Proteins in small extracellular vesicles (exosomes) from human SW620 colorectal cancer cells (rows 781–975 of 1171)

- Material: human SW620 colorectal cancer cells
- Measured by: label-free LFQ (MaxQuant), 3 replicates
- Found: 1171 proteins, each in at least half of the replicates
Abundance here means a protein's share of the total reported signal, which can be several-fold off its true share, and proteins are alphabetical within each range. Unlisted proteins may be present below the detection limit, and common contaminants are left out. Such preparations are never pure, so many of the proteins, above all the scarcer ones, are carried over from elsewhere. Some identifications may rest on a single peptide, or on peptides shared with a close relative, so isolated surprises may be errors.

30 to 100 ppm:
- ABCC4 – ATP-binding cassette sub-family C member 4 [O15439]; usual location: basolateral cell membrane and apical cell membrane
- ABCE1 – ATP-binding cassette sub-family E member 1 [P61221]; usual location: cytoplasm and mitochondrion
- ABR – Active breakpoint cluster region-related protein [A0A0G2JQ41]
- ACO1 – Cytoplasmic aconitate hydratase [P21399]; usual location: cytoplasm and cytosol
- ACOT7 – Cytosolic acyl coenzyme A thioester hydrolase [O00154]; usual location: cytoplasm and cytosol
- ACSS2 – Acetyl-coenzyme A synthetase, cytoplasmic [Q9NR19]; usual location: cytoplasm and cytosol
- ADAM17 – Disintegrin and metalloproteinase domain-containing protein 17 [P78536]; usual location: cell membrane
- ADK – Adenosine kinase [P55263]; usual location: nucleus and cytoplasm
- ADSL – Adenylosuccinate lyase (ASL) (EC 4.3.2.2) (Adenylosuccinase) [A0A1B0GWJ0]
- ALDH7A1 – Alpha-aminoadipic semialdehyde dehydrogenase [A0A1B0GTG2]
- AP1B1 – AP-1 complex subunit beta-1 [Q10567]; usual location: Golgi and cytoplasmic vesicle
- AP2S1 – AP-2 complex subunit sigma [M0R0N4]
- APEH – Acylamino-acid-releasing enzyme [C9JIF9]
- ARFGEF2 – Brefeldin A-inhibited guanine nucleotide-exchange protein 2 [Q9Y6D5]; usual location: cytoplasm and membrane
- ARHGEF1 – Rho guanine nucleotide exchange factor 1 [M0QZR4]
- ARHGEF16 – Rho guanine nucleotide exchange factor 16 [Q5VV41]; usual location: cytoplasm
- ARVCF – Armadillo repeat protein deleted in velo-cardio-facial syndrome [C9JJX6]
- ASS1 – Argininosuccinate synthase [P00966]; usual location: cytoplasm and cytosol
- ATP6V1B2 – V-type proton ATPase subunit B, brain isoform [P21281]; usual location: apical cell membrane and melanosome
- BLVRA – Biliverdin reductase A [P53004]; usual location: cytoplasm and cytosol
- CAB39L – Calcium-binding protein 39-like [Q9H9S4]
- CAMK2D – Calcium/calmodulin-dependent protein kinase (CaM kinase) II delta, isoform CRA_e (Calcium/calmodulin-dependent protein kinase type II subunit delta) [D6R938]
- CD4 – T-cell surface glycoprotein CD4 [P01730]; usual location: cell membrane
- CD46 – Membrane cofactor protein [P15529]; usual location: cytoplasmic vesicle and secretory vesicle
- CD55 – Complement decay-accelerating factor [H3BLV0]
- CDC42BPA – Serine/threonine-protein kinase MRCK alpha [Q5VT25]; usual location: cytoplasm and cell projection
- CDK5 – Cyclin-dependent kinase 5 [Q00535]; usual location: cytoplasm and nucleus
- CHMP6 – Charged multivesicular body protein 6 [Q96FZ7]; usual location: endomembrane system and endosome membrane
- CKB – Creatine kinase B-type [P12277]; usual location: cytoplasm and cytosol
- CPPED1 – Serine/threonine-protein phosphatase CPPED1 [Q9BRF8]; usual location: cytoplasm
- CRYZ – Quinone oxidoreductase [Q08257]; usual location: cytoplasm
- CSK – Tyrosine-protein kinase CSK [P41240]; usual location: cytoplasm and cell membrane
- CTDSP1 – Carboxy-terminal domain RNA polymerase II polypeptide A small phosphatase 1 [H7C270]
- DCUN1D3 – DCN1-like protein 3 [Q8IWE4]; usual location: cell membrane and cytoplasm
- DDB1 – DNA damage-binding protein 1 [Q16531]; usual location: cytoplasm and nucleus
- DENR – Density-regulated protein [O43583]; usual location: cytoplasm
- DEPDC7 – DEP domain-containing protein 7 [Q96QD5]
- DOP1B – Protein DOP1B [Q9Y3R5]; usual location: early endosome membrane and Golgi
- DYNLRB1 – Dynein light chain roadblock-type 1 [Q9NP97]; usual location: cytoplasm and cytoskeleton
- EFNB1 – Ephrin-B1 [P98172]; usual location: cell membrane and membrane raft
- EIF4E – Eukaryotic translation initiation factor 4E [P06730]; usual location: cytoplasm and p-body
- EIF4G2 – Eukaryotic translation initiation factor 4 gamma 2 (Eukaryotic translation initiation factor 4 gamma, 2, isoform CRA_b) [D3DQV9]
- ELMO2 – Engulfment and cell motility protein 2 (HCG1811050, isoform CRA_b) [Q5JVZ5]
- ELOB – Elongin-B [Q15370]; usual location: nucleus
- ERBB3 – Receptor tyrosine-protein kinase erbB-3 [P21860]; usual location: cell membrane and secreted
- EXOC5 – Exocyst complex component 5 [O00471]; usual location: cytoplasm and midbody
- FERMT2 – Fermitin family homolog 2 [Q96AC1]; usual location: cytoplasm and cell cortex
- FNBP1L – Formin-binding protein 1-like [A0A075B6Q2]
- GANAB – Neutral alpha-glucosidase AB [Q14697]; usual location: endoplasmic reticulum and Golgi
- GBE1 – 1,4-alpha-glucan-branching enzyme [Q04446]
- GNAI1 – Guanine nucleotide-binding protein G(i) subunit alpha-1 [P63096]; usual location: nucleus and cytoplasm
- GPC1 – Glypican-1 [P35052]; usual location: cell membrane and endosome
- GSPT1 – Eukaryotic peptide chain release factor GTP-binding subunit ERF3A [H3BR35]
- GSR – Glutathione reductase, mitochondrial [P00390]; usual location: mitochondrion and cytoplasm
- H2BC21 – Histone H2B type 2-E [Q16778]; usual location: nucleus and chromosome
- HNRNPD – Heterogeneous nuclear ribonucleoprotein D0 [Q14103]; usual location: nucleus and cytoplasm
- HUWE1 – E3 ubiquitin-protein ligase HUWE1 [Q7Z6Z7]; usual location: cytoplasm and nucleus
- IQGAP3 – Ras GTPase-activating-like protein IQGAP3 [F2Z2E2]
- ISOC1 – Isochorismatase domain-containing protein 1 [Q96CN7]
- KPNA2 – Importin subunit alpha-1 [P52292]; usual location: cytoplasm and nucleus
- LAP3 – Cytosol aminopeptidase [P28838]; usual location: cytoplasm
- LRCH1 – Leucine-rich repeat and calponin homology domain-containing protein 1 [Q9Y2L9]; usual location: cytoplasm
- LYPLA1 – Acyl-protein thioesterase 1 [A0A087X1K9]
- LYPLA2 – Acyl-protein thioesterase 2 [O95372]; usual location: cytoplasm
- MAPKAP1 – Target of rapamycin complex 2 subunit MAPKAP1 [Q9BPZ7]; usual location: cell membrane and endoplasmic reticulum
- MEAK7 – MTOR-associated protein MEAK7 [Q6P9B6]; usual location: membrane and cytoplasm
- MELTF – Melanotransferrin [P08582]; usual location: cell membrane
- MEMO1 – Protein MEMO1 [Q9Y316]
- MISP3 – Uncharacterized protein MISP3 [Q96FF7]
- MITD1 – MIT domain-containing protein 1 [Q8WV92]; usual location: late endosome membrane and midbody
- MYG1 – MYG1 exonuclease [Q9HB07]; usual location: nucleus and nucleoplasm
- NANS – N-acetylneuraminate-9-phosphate synthase [Q9NR45]
- NECTIN2 – Nectin-2 [Q92692]; usual location: cell membrane
- NKD1 – Protein naked cuticle homolog 1 [Q969G9]; usual location: cell membrane and cytoplasm
- NOTCH1 – Neurogenic locus notch homolog protein 1 [P46531]; usual location: cell membrane and late endosome membrane
- OSBP – Oxysterol-binding protein 1 [P22059]; usual location: cytoplasm and cytosol
- OXSR1 – Serine/threonine-protein kinase OSR1 [O95747]; usual location: cytoplasm
- P4HB – Protein disulfide-isomerase [P07237]; usual location: endoplasmic reticulum and melanosome
- PA2G4 – Proliferation-associated protein 2G4 [Q9UQ80]; usual location: cytoplasm and nucleus
- PAK4 – Serine/threonine-protein kinase PAK 4 [O96013]; usual location: cytoplasm
- PFAS – Phosphoribosylformylglycinamidine synthase [O15067]; usual location: cytoplasm
- PFKL – ATP-dependent 6-phosphofructokinase, liver type [P17858]; usual location: cytoplasm
- PFN2 – Profilin [C9J0J7]
- PKP4 – Plakophilin-4 [Q99569]; usual location: cell junction and desmosome
- PLAU – Urokinase-type plasminogen activator [E7ET40]
- PLIN3 – Perilipin-3 [O60664]; usual location: lipid droplet and endosome membrane
- PPFIA1 – Liprin-alpha-1 [Q13136]; usual location: cytoplasm and cell cortex
- PPP1CC – Serine/threonine-protein phosphatase (EC 3.1.3.16) [F8VYE8]
- PPP1R18 – Phostensin [Q6NYC8]; usual location: cytoplasm and cytoskeleton
- PPP2R2A – Serine/threonine-protein phosphatase 2A 55 kDa regulatory subunit B alpha isoform [P63151]
- PRKACA – cAMP-dependent protein kinase catalytic subunit alpha [P17612]; usual location: cytoplasm and cell membrane
- PRKCA – Protein kinase C alpha type [P17252]; usual location: cytoplasm and cell membrane
- PRKDC – DNA-dependent protein kinase catalytic subunit [P78527]; usual location: nucleus and nucleolus
- PRMT5 – Protein arginine N-methyltransferase 5 [O14744]; usual location: cytoplasm and nucleus
- PSMA1 – Proteasome subunit alpha type-1 [P25786]; usual location: cytoplasm and nucleus
- PSMA3 – Proteasome subunit alpha type-3 [P25788]; usual location: cytoplasm and nucleus
- PSMA5 – Proteasome subunit alpha type-5 [P28066]; usual location: cytoplasm and nucleus
- PSMB2 – Proteasome subunit beta type-2 [P49721]; usual location: cytoplasm and nucleus
- PSMD1 – 26S proteasome non-ATPase regulatory subunit 1 [Q99460]
- PSMD7 – 26S proteasome non-ATPase regulatory subunit 7 [P51665]
- PSMF1 – Proteasome inhibitor PI31 subunit [Q5QPM7]
- PTPRE – Receptor-type tyrosine-protein phosphatase epsilon [P23469]; usual location: cell membrane and cytoplasm
- PVR – Poliovirus receptor [A0A0A0MSA9]
- QPRT – Nicotinate-nucleotide pyrophosphorylase [carboxylating] [Q15274]
- RAB13 – Ras-related protein Rab-13 [P51153]; usual location: cell membrane and cytoplasmic vesicle membrane
- RAB23 – Ras-related protein Rab-23 [Q9ULC3]; usual location: cell membrane and cytoplasm
- RASA2 – Ras GTPase-activating protein 2 [Q15283]; usual location: cytoplasm and perinuclear region
- RNF128 – E3 ubiquitin-protein ligase RNF128 [Q8TEB7]; usual location: cytoplasm and endomembrane system
- RPL12 – Large ribosomal subunit protein uL11 [P30050]; usual location: cytoplasm
- RPL14 – 60S ribosomal protein L14 [E7EPB3]
- RPL27 – Large ribosomal subunit protein eL27 [P61353]; usual location: cytoplasm and cytosol
- RPS6 – Small ribosomal subunit protein eS6 [P62753]; usual location: cytoplasm and nucleus
- RSPRY1 – RING finger and SPRY domain-containing protein 1 [Q96DX4]; usual location: secreted
- SKP1 – S-phase kinase-associated protein 1 [E5RJR5]
- SLC26A6 – Solute carrier family 26 member 6 (Solute carrier family 26, member 6, isoform CRA_i) [G3XAC1]
- SLC7A6 – Y+L amino acid transporter 2 [Q92536]; usual location: cell membrane
- SNX12 – Sorting nexin-12 [Q9UMY4]; usual location: membrane
- SRC – Proto-oncogene tyrosine-protein kinase Src [P12931]; usual location: cell membrane and mitochondrion
- SRI – Sorcin [C9J0K6]
- SSR4 – Translocon-associated protein subunit delta [P51571]; usual location: endoplasmic reticulum
- STRAP – Serine-threonine kinase receptor-associated protein [Q9Y3F4]; usual location: cytoplasm and nucleus
- SUGT1 – Protein SGT1 homolog [Q9Y2Z0]; usual location: cytoplasm and nucleus
- SVIL – Supervillin [O95425]; usual location: cell membrane and cytoplasm
- SYK – Tyrosine-protein kinase SYK [P43405]; usual location: cell membrane and cytoplasm
- SYNGR2 – Synaptogyrin-2 [O43760]; usual location: cytoplasmic vesicle membrane and cytoplasmic vesicle
- TALDO1 – Transaldolase [P37837]; usual location: nucleus and cytoplasm
- TMC6 – Transmembrane channel-like protein 6 [Q7Z403]; usual location: endoplasmic reticulum and Golgi
- TNPO1 – Transportin-1 [Q92973]; usual location: cytoplasm and nucleus
- TOLLIP – Toll-interacting protein [Q9H0E2]; usual location: cytoplasm and endosome
- TPM1 – Tropomyosin 1 (Alpha), isoform CRA_m (Tropomyosin alpha-1 chain) [H7BYY1]
- UBA6 – Ubiquitin-like modifier-activating enzyme 6 [A0AVT1]
- UBE2D2 – Ubiquitin-conjugating enzyme E2 D2 [D6RFM0]
- UBE2V2 – Ubiquitin-conjugating enzyme E2 variant 2 [Q15819]
- UGP2 – UTP--glucose-1-phosphate uridylyltransferase [A0A087WYS1]
- USP5 – Ubiquitin carboxyl-terminal hydrolase 5 [P45974]; usual location: cytoplasm and stress granule
- VAC14 – Protein VAC14 homolog [Q08AM6]; usual location: endosome membrane and microsome membrane
- VPS26A – Vacuolar protein sorting-associated protein 26A [O75436]; usual location: cytoplasm and endosome membrane

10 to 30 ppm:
- ACY1 – Aminoacylase-1 [Q03154]; usual location: cytoplasm
- ADH5 – Alcohol dehydrogenase class-3 [P11766]; usual location: cytoplasm
- AK2 – Adenylate kinase 2, mitochondrial (AK 2) (EC 2.7.4.3) (ATP-AMP transphosphorylase 2) (ATP:AMP phosphotransferase) (Adenylate monophosphate kinase) [F8W1A4]
- ANLN – Anillin [Q9NQW6]; usual location: nucleus and cytoplasm
- ATXN10 – Ataxin-10 [Q9UBB4]; usual location: cytoplasm and perinuclear region
- BANF1 – Barrier-to-autointegration factor [O75531]; usual location: nucleus and chromosome
- CARMIL1 – F-actin-uncapping protein LRRC16A [Q5VZK9]; usual location: cytoplasm and cytoskeleton
- CD2AP – CD2-associated protein [Q9Y5K6]; usual location: cytoplasm and cytoskeleton
- COPB1 – Coatomer subunit beta [P53618]; usual location: cytoplasm and Golgi
- CS – Citrate synthase [B4DJV2]
- CUL1 – Cullin-1 [Q13616]
- CUTA – Protein CutA [O60888]
- CYSTM1 – Cysteine-rich and transmembrane domain-containing protein 1 [Q9H1C7]; usual location: membrane
- DDX6 – Probable ATP-dependent RNA helicase DDX6 [P26196]; usual location: cytoplasm and p-body
- DYNC1I2 – Cytoplasmic dynein 1 intermediate chain 2 [Q13409]; usual location: cytoplasm and cytoskeleton
- EPHA4 – Ephrin type-A receptor 4 [E9PG71]
- ESYT1 – Extended synaptotagmin-1 [Q9BSJ8]; usual location: endoplasmic reticulum and cell membrane
- EXOC3 – Exocyst complex component 3 [O60645]; usual location: cytoplasm and perinuclear region
- FARP2 – FERM, ARHGEF and pleckstrin domain-containing protein 2 [O94887]
- FGD4 – FYVE, RhoGEF and PH domain-containing protein 4 [F8W1R0]
- GCHFR – GTP cyclohydrolase 1 feedback regulatory protein [P30047]; usual location: nucleus and cytoplasm
- GNG10 – Guanine nucleotide-binding protein G(I)/G(S)/G(O) subunit gamma-10 [P50151]; usual location: cell membrane
- GRK2 – Beta-adrenergic receptor kinase 1 [P25098]; usual location: cytoplasm and cell membrane
- ITGA1 – Integrin alpha-1 [P56199]; usual location: membrane
- JAG1 – Protein jagged-1 [P78504]; usual location: membrane and cell membrane
- KIAA1671 – Uncharacterized protein KIAA1671 [Q9BY89]
- LMCD1 – LIM and cysteine-rich domains protein 1 [Q9NZU5]; usual location: cytoplasm and nucleus
- LNPEP – Leucyl-cystinyl aminopeptidase [Q9UIQ6]; usual location: cell membrane and secreted
- LPP – Lipoma-preferred partner [Q93052]; usual location: nucleus and cytoplasm
- MAP4K4 – Mitogen-activated protein kinase kinase kinase kinase 4 [E7ENQ1]
- MID1 – E3 ubiquitin-protein ligase Midline-1 [O15344]; usual location: cytoplasm and cytoskeleton
- NEDD8 – NEDD8 ubiquitin like modifier [F8VSA6]
- NME1 – Nucleoside diphosphate kinase A [P15531]; usual location: cytoplasm and nucleus
- NSFL1C – NSFL1 cofactor p47 [Q9UNZ2]; usual location: nucleus and Golgi
- NT5C3A – 5'-nucleotidase (EC 3.1.3.5) [X6RM59]
- PHPT1 – 14 kDa phosphohistidine phosphatase [Q9NRX4]; usual location: cytoplasm
- PNPO – Pyridoxine-5'-phosphate oxidase [Q9NVS9]
- PPP1R7 – Protein phosphatase 1 regulatory subunit 7 [H7C003]
- PPP2R5C – Serine/threonine-protein phosphatase 2A 56 kDa regulatory subunit gamma isoform [H0YJ75]
- PSMD13 – 26S proteasome non-ATPase regulatory subunit 13 [Q9UNM6]
- PSMD6 – 26S proteasome non-ATPase regulatory subunit 6 [Q15008]
- RAD23B – UV excision repair protein RAD23 homolog B [P54727]; usual location: nucleus and cytoplasm
- RAPSN – 43 kDa receptor-associated protein of the synapse [E9PK11]
- RARS1 – Arginine--tRNA ligase, cytoplasmic [P54136]; usual location: cytoplasm and cytosol
- RPS19 – Small ribosomal subunit protein eS19 [P39019]; usual location: cytoplasm and nucleus
- RPS26 – Small ribosomal subunit protein eS26 [P62854]; usual location: cytoplasm and cytosol
- SBDS – Ribosome maturation protein SBDS [Q9Y3A5]; usual location: cytoplasm and nucleus
- SLC7A1 – High affinity cationic amino acid transporter 1 [P30825]; usual location: cell membrane
- SMPDL3B – Acid sphingomyelinase-like phosphodiesterase 3b [F8VWW8]
- SNTB2 – Beta-2-syntrophin [Q13425]; usual location: membrane and cytoplasmic vesicle
- SPR – Sepiapterin reductase [P35270]; usual location: cytoplasm
- STK4 – Serine/threonine-protein kinase 4 [Q13043]; usual location: cytoplasm and nucleus
- SYNCRIP – Heterogeneous nuclear ribonucleoprotein Q [O60506]; usual location: cytoplasm and microsome
- TK1 – Thymidine kinase (EC 2.7.1.21) [K7ERV3]
- TPBG – Trophoblast glycoprotein [Q13641]; usual location: cell membrane
- TYK2 – Tyrosine-protein kinase (EC 2.7.10.2) [E9PPF2]
- UPF1 – Regulator of nonsense transcripts 1 [Q92900]; usual location: cytoplasm and p-body
- XPOT – Exportin-T [O43592]; usual location: nucleus and cytoplasm